# Metabolites identified by spectral matching in pooled tissues of the liverwort Marchantia polymorpha

Marchantia polymorpha is a liverwort and a widely used model for early land plants. Extracts from several of its tissues were pooled and analysed by liquid chromatography with tandem mass spectrometry. Compounds were named by matching their fragment spectra to reference libraries, with redundant spectra removed.

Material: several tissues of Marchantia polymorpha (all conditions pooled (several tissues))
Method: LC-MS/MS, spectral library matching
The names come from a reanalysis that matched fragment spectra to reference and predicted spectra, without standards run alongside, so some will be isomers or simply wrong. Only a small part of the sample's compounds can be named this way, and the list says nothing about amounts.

3'-AMP
5'-Methylthioadenosine
Arginine
Choline
Dopamine
Ergothioneine
Glutamic acid
Glutamine
Glycerophosphocholine
Guanosine
Histidine
Lumichrome
N6,N6,N6-Trimethyllysine
N6-Threonylcarbamoyladenosine
Nicotinamide riboside
Pantothenic acid
Phenylethanolamine
Phosphocholine
Proline
Riboflavin
S-Adenosylmethionine
S-Methylmethionine
Thiamine
Tryptophan
Vicenin 2

Most of the named compounds are core primary metabolites: amino acids such as arginine, glutamine and proline, nucleosides and nucleotides, the methyl donor S-adenosylmethionine, choline derivatives, and the vitamins riboflavin, thiamine and pantothenic acid. Vicenin-2, a flavone C-glycoside of apigenin, fits the flavone-rich chemistry of liverworts. All names are putative library matches, and ergothioneine is mainly made by fungi and bacteria, so it may come from associated microbes.